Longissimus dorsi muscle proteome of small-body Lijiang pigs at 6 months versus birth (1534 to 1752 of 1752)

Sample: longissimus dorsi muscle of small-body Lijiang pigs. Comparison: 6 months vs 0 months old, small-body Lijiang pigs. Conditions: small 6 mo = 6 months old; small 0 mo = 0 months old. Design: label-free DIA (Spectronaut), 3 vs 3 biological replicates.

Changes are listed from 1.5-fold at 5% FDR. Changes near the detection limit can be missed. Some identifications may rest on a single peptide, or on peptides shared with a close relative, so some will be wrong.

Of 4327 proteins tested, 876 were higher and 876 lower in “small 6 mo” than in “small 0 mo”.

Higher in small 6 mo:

| id | protein name | fold change |
| --- | --- | --- |
| PPP2CB | protein phosphatase 2 catalytic subunit beta | 1.7x |
| CHMP2B | charged multivesicular body protein 2B | 1.7x |
| ENSSSCP00000042319.3 | MOB kinase activator 1B | 1.7x |
| HSPBP1 | HSPA (Hsp70) binding protein 1 | 1.7x |
| TMX2 | thioredoxin related transmembrane protein 2 | 1.7x |
| LSM14B | LSM family member 14B | 1.7x |
| PSMF1 | proteasome inhibitor subunit 1 | 1.6x |
| KPNA3 | karyopherin subunit alpha 3 | 1.6x |
| SCCPDH |  | 1.6x |
| PWP1 | PWP1 homolog, endonuclein | 1.6x |
| RPS6KA3 | ribosomal protein S6 kinase A3 | 1.6x |
| PAPLN | papilin, proteoglycan like sulfated glycoprotein | 1.6x |
| IKBKG | NF-kappa-B essential modulator | 1.6x |
| CHMP5 | charged multivesicular body protein 5 | 1.6x |
| VKORC1L1 | vitamin K epoxide reductase complex subunit 1 like 1 | 1.6x |
| ENSSSCP00000025087.2 |  | 1.6x |
| NAPA | NSF attachment protein alpha | 1.6x |
| TPP2 | tripeptidyl peptidase 2 | 1.6x |
| ENSSSCP00000026990.3 |  | 1.6x |
| DNAJB6 | DnaJ heat shock protein family (Hsp40) member B6 | 1.6x |
| ENSSSCP00000019021.3 |  | 1.6x |
| PSMD2 | proteasome 26S subunit ubiquitin receptor, non-ATPase 2 | 1.6x |
| CCDC47 | coiled-coil domain containing 47 | 1.6x |
| UEVLD | UEV and lactate/malate dehyrogenase domains | 1.6x |
| TMX3 | thioredoxin related transmembrane protein 3 | 1.6x |
| CHM | CHM Rab escort protein | 1.6x |
| GALM | galactose mutarotase | 1.6x |
| PPP3CA | protein phosphatase 3 catalytic subunit alpha | 1.6x |
| AUP1 | AUP1 lipid droplet regulating VLDL assembly factor | 1.6x |
| GTF2A1 | ral transcription factor IIA subunit 1 | 1.6x |
| ENSSSCP00000077527.1 |  | 1.6x |
| IAH1 | isoamyl acetate hydrolyzing esterase 1 (putative) | 1.6x |
| PTPA | protein phosphatase 2 phosphatase activator | 1.6x |
| ENSSSCP00000035120.3 |  | 1.6x |
| ENSSSCP00000041408.2 |  | 1.6x |
| SCRN2 | secernin 2 | 1.6x |
| CYB5R1 | cytochrome b5 reductase 1 | 1.6x |
| PTGES3L | prostaglandin E synthase 3 like | 1.6x |
| GPHN | gephyrin | 1.6x |
| CALCOCO1 | calcium binding and coiled-coil domain 1 | 1.6x |
| ENSSSCP00000019173.3 |  | 1.6x |
| PPM1L | protein phosphatase, Mg2+/Mn2+ dependent 1L | 1.6x |
| ENSSSCP00000070241.1 |  | 1.6x |
| LACTB | lactamase beta | 1.6x |
| LCP1 | lymphocyte cytosolic protein 1 | 1.6x |
| GDI2 | GDP dissociation inhibitor 2 | 1.6x |
| PSMD13 | proteasome 26S subunit, non-ATPase 13 | 1.6x |
| TMEM106B | transmembrane protein 106B | 1.6x |
| TXNRD1 | thioredoxin reductase 1 | 1.6x |
| PPP2R1B | protein phosphatase 2 scaffold subunit Abeta | 1.6x |
| PSMD9 | proteasome 26S subunit, non-ATPase 9 | 1.6x |
| AAMP | angio associated migratory cell protein | 1.6x |
| SMYD5 | SMYD family member 5 | 1.6x |
| NMD3 | NMD3 ribosome export adaptor | 1.6x |
| NAA15 | N-alpha-acetyltransferase 15, NatA auxiliary subunit | 1.6x |
| ACTR1A | Alpha-centractin | 1.6x |
| GNG7 | G protein subunit gamma 7 | 1.6x |
| SYNPO | synaptopodin | 1.6x |
| MAPK3 | mitogen-activated protein kinase 3 | 1.6x |
| LPCAT3 | lysophosphatidylcholine acyltransferase 3 | 1.6x |
| CFI | complement factor I | 1.6x |
| FNTB | farnesyltransferase, CAAX box, beta | 1.6x |
| UBE2O | ubiquitin conjugating enzyme E2 O | 1.6x |
| COPS8 | COP9 signalosome subunit 8 | 1.6x |
| CDIPT | CDP-diacylglycerol--inositol 3-phosphatidyltransferase | 1.6x |
| ACTR10 | Actin-related protein 10 | 1.6x |
| ENSSSCP00000006587.3 | elongin C | 1.6x |
| TBC1D4 | TBC1 domain family member 4 | 1.6x |
| EIF2S2 | eukaryotic translation initiation factor 2 subunit beta | 1.6x |
| NEK9 | NIMA related kinase 9 | 1.6x |
| ARHGAP17 | Rho GTPase activating protein 17 | 1.6x |
| ENSSSCP00000005995.4 | actin related protein 2/3 complex subunit 5 like | 1.6x |
| GALK1 | galactokinase 1 | 1.6x |
| PSAP | prosaposin | 1.6x |
| RDX | radixin | 1.6x |
| PSMD3 | proteasome 26S subunit, non-ATPase 3 | 1.6x |
| PRKAB2 | protein kinase AMP-activated non-catalytic subunit beta 2 | 1.6x |
| HSP90AA1 | heat shock protein 90 alpha family class A member 1 | 1.6x |
| ARFGAP2 | ADP ribosylation factor GTPase activating protein 2 | 1.6x |
| PSMC2 | proteasome 26S subunit, ATPase 2 | 1.6x |
| KDM3B | lysine demethylase 3B | 1.6x |
| CPNE1 | copine 1 | 1.6x |
| NHLRC2 | NHL repeat containing 2 | 1.6x |
| SLAIN2 | SLAIN motif family member 2 | 1.6x |
| PPIL1 | peptidylprolyl isomerase like 1 | 1.6x |
| SDCBP | syndecan binding protein | 1.6x |
| FLNC | filamin C | 1.6x |
| TBC1D10B | TBC1 domain family member 10B | 1.6x |
| CHD8 | chromodomain helicase DNA binding protein 8 | 1.6x |
| ITPR1 | inositol 1,4,5-trisphosphate receptor type 1 | 1.6x |
| KLC2 | kinesin light chain 2 | 1.6x |
| PSMD11 | proteasome 26S subunit, non-ATPase 11 | 1.6x |
| ENSSSCP00000076245.1 |  | 1.6x |
| ACP1 | acid phosphatase 1 | 1.6x |
| PGRMC2 | progesterone receptor membrane component 2 | 1.6x |
| PSME1 | proteasome activator subunit 1 | 1.6x |
| PSMD4 | proteasome 26S subunit ubiquitin receptor, non-ATPase 4 | 1.6x |
| ZFAND1 | zinc finger AN1-type containing 1 | 1.6x |
| MSH2 | mutS homolog 2 | 1.6x |
| PPP6R2 | protein phosphatase 6 regulatory subunit 2 | 1.6x |
| RNH1 | ribonuclease/angiogenin inhibitor 1 | 1.6x |
| ENSSSCP00000025150.3 |  | 1.6x |
| PSMC4 | proteasome 26S subunit, ATPase 4 | 1.5x |
| VWA1 | von Willebrand factor A domain containing 1 | 1.5x |
| KIF1B | kinesin family member 1B | 1.5x |
| TMBIM6 | transmembrane BAX inhibitor motif containing 6 | 1.5x |
| CSDE1 | cold shock domain containing E1 | 1.5x |
| TPD52 | tumor protein D52 | 1.5x |
| GYS1 | glycogen synthase 1 | 1.5x |
| BDH2 | 3-hydroxybutyrate dehydrogenase 2 | 1.5x |
| BCL2L13 | BCL2 like 13 | 1.5x |
| ST13 | ST13 Hsp70 interacting protein | 1.5x |
| AHCY | adenosylhomocysteinase | 1.5x |
| UBTD1 | ubiquitin domain containing 1 | 1.5x |
| SPRYD7 | SPRY domain containing 7 | 1.5x |
| GSR | glutathione-disulfide reductase | 1.5x |
| NUTF2 | nuclear transport factor 2 | 1.5x |
| FNTA | farnesyltransferase, CAAX box, alpha | 1.5x |
| ENSSSCP00000030001.1 |  | 1.5x |
| IPO5 | importin 5 | 1.5x |
| BCAP31 | B cell receptor associated protein 31 | 1.5x |
| CSNK1A1 | casein kinase 1 alpha 1 | 1.5x |
| DRG1 | developmentally regulated GTP binding protein 1 | 1.5x |
| STAT5A | signal transducer and activator of transcription 5A | 1.5x |
| DERA | deoxyribose-phosphate aldolase | 1.5x |
| WASL | WASP like actin nucleation promoting factor | 1.5x |
| UBE2M | ubiquitin conjugating enzyme E2 M | 1.5x |
| CRAT | carnitine O-acetyltransferase | 1.5x |
| PDE4D | phosphodiesterase 4D | 1.5x |
| SRPRB | SRP receptor subunit beta | 1.5x |
| NIT2 | nitrilase family member 2 | 1.5x |
| DCAF6 | DDB1 and CUL4 associated factor 6 | 1.5x |
| NT5C3A | 5'-nucleotidase, cytosolic IIIA | 1.5x |
| TAB1 | TGF-beta activated kinase 1 (MAP3K7) binding protein 1 | 1.5x |
| EIF2S1 | Eukaryotic translation initiation factor 2 subunit 1 | 1.5x |
| ABCE1 | ATP binding cassette subfamily E member 1 | 1.5x |

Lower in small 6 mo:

| id | protein | fold change |
| --- | --- | --- |
| AQP1 | aquaporin 1 (Colton blood group) | 1.6x |
| ENSSSCP00000039776.3 |  | 1.6x |
| PITRM1 | pitrilysin metallopeptidase 1 | 1.6x |
| PRRC1 | proline rich coiled-coil 1 | 1.6x |
| SPG7 | SPG7 matrix AAA peptidase subunit, paraplegin | 1.6x |
| NUBPL | NUBP iron-sulfur cluster assembly factor, mitochondrial | 1.6x |
| CHCHD6 | coiled-coil-helix-coiled-coil-helix domain containing 6 | 1.6x |
| ENSSSCP00000036848.3 | CUGBP Elav-like family member 2 | 1.6x |
| PRPS2 | phosphoribosyl pyrophosphate synthetase 2 | 1.6x |
| MAPK1IP1L | mitogen-activated protein kinase 1 interacting protein 1 like | 1.6x |
| SEPTIN7 | septin 7 | 1.6x |
| WASHC4 | WASH complex subunit 4 | 1.6x |
| RAB8B | RAB8B, member RAS onco family | 1.6x |
| ALKBH5 | alkB homolog 5, RNA demethylase | 1.6x |
| LGALSL | galectin like | 1.6x |
| MRPL3 | mitochondrial ribosomal protein L3 | 1.6x |
| SSB | small RNA binding exonuclease protection factor La | 1.6x |
| POLDIP2 | DNA polymerase delta interacting protein 2 | 1.6x |
| MAD1L1 | mitotic arrest deficient 1 like 1 | 1.6x |
| PCCA | propionyl-CoA carboxylase subunit alpha | 1.6x |
| NNT | nicotinamide nucleotide transhydrogenase | 1.6x |
| FN3KRP | fructosamine 3 kinase related protein | 1.6x |
| TNPO2 | transportin 2 | 1.6x |
| ENSSSCP00000061829.1 | DEK proto-onco | 1.6x |
| ENSSSCP00000000667.2 | mago homolog B, exon junction complex subunit | 1.6x |
| OBSL1 | obscurin like cytoskeletal adaptor 1 | 1.6x |
| TBL3 | transducin beta like 3 | 1.6x |
| MYH8 | myosin heavy chain 8 | 1.6x |
| RAD21 | RAD21 cohesin complex component | 1.6x |
| TXLNB | taxilin beta | 1.6x |
| CTNNA1 | catenin alpha 1 | 1.6x |
| NUP35 | nucleoporin 35 | 1.6x |
| BUB3 | BUB3 mitotic checkpoint protein | 1.6x |
| PRPF6 | pre-mRNA processing factor 6 | 1.6x |
| GABPA | GA binding protein transcription factor subunit alpha | 1.5x |
| GFPT1 | glutamine--fructose-6-phosphate transaminase 1 | 1.5x |
| CAPG | capping actin protein, gelsolin like | 1.5x |
| ENSSSCP00000037248.1 | ras homolog family member G | 1.5x |
| NDEL1 | nudE neurodevelopment protein 1 like 1 | 1.5x |
| DHODH | dihydroorotate dehydrogenase (quinone) | 1.5x |
| FLNA | filamin A | 1.5x |
| ACTB | Actin, cytoplasmic 1 | 1.5x |
| CBX5 | chromobox 5 | 1.5x |
| NAA20 | N-alpha-acetyltransferase 20, NatB catalytic subunit | 1.5x |
| PPP1R8 | protein phosphatase 1 regulatory subunit 8 | 1.5x |
| MYBBP1A | MYB binding protein 1a | 1.5x |
| STRN | striatin | 1.5x |
| ACAA1 | acetyl-CoA acyltransferase 1 | 1.5x |
| NDUFB4 | NADH:ubiquinone oxidoreductase subunit B4 | 1.5x |
| ENSSSCP00000028820.2 |  | 1.5x |
| ARFIP1 | ADP ribosylation factor interacting protein 1 | 1.5x |
| SF3A2 | splicing factor 3a subunit 2 | 1.5x |
| TLN1 | talin 1 | 1.5x |
| OXCT1 | Succinyl-CoA:3-ketoacid coenzyme A transferase 1, mitochondrial | 1.5x |
| NDUFB8 | NADH:ubiquinone oxidoreductase subunit B8 | 1.5x |
| RPSA | Small ribosomal subunit protein uS2 | 1.5x |
| ENSSSCP00000042522.3 |  | 1.5x |
| KRTCAP2 | keratinocyte associated protein 2 | 1.5x |
| GBE1 | 1,4-alpha-glucan branching enzyme 1 | 1.5x |
| PRKG1 | protein kinase cGMP-dependent 1 | 1.5x |
| VCAN | versican | 1.5x |
| ARHGAP1 | Rho GTPase activating protein 1 | 1.5x |
| CFL1 | Cofilin-1 | 1.5x |
| PALM2AKAP2 | PALM2-AKAP2 fusion | 1.5x |
| UQCC2 | ubiquinol-cytochrome c reductase complex assembly factor 2 | 1.5x |
| RAB1A | RAB1A, member RAS onco family | 1.5x |
| ENSSSCP00000000968.3 | NADH:ubiquinone oxidoreductase subunit A12 | 1.5x |
| ANXA2 | annexin A2 | 1.5x |
| ENSSSCP00000038759.3 |  | 1.5x |
| OPA1 | OPA1 mitochondrial dynamin like GTPase | 1.5x |
| IGF2BP2 | insulin like growth factor 2 mRNA binding protein 2 | 1.5x |
| LGMN | legumain | 1.5x |
| H6PD | hexose-6-phosphate dehydrogenase/glucose 1-dehydrogenase | 1.5x |
| NIF3L1 | NGG1 interacting factor 3 like 1 | 1.5x |
| ACO2 | aconitase 2 | 1.5x |
| CDS2 | CDP-diacylglycerol synthase 2 | 1.5x |
| CNP | 2',3'-cyclic nucleotide 3' phosphodiesterase | 1.5x |
| MYH14 | myosin heavy chain 14 | 1.5x |
| MTX1 | metaxin 1 | 1.5x |
| PPFIBP1 | PPFIA binding protein 1 | 1.5x |
| HNRNPDL | heteroous nuclear ribonucleoprotein D like | 1.5x |
| RELA | RELA proto-onco, NF-kB subunit | 1.5x |
| RPL11 | ribosomal protein L11 | 1.5x |